Translation initiation factor IF-2 (infB), Enterococcus faecalis

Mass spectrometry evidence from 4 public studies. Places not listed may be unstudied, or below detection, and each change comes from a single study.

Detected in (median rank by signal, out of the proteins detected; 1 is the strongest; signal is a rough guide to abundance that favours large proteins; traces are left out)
- cultured cells: rank 93 of 1700 (3 studies, 15 to 630)

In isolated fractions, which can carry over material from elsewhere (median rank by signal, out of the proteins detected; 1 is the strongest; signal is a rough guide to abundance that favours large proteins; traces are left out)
- cultured cells, soluble fraction: rank 230 of 1500 (1 study)

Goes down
- Enterococcus faecalis OG1RF cultures in BHI broth; 6 h vs 1 h after dilution into fresh BHI: 2.8-fold (n=3)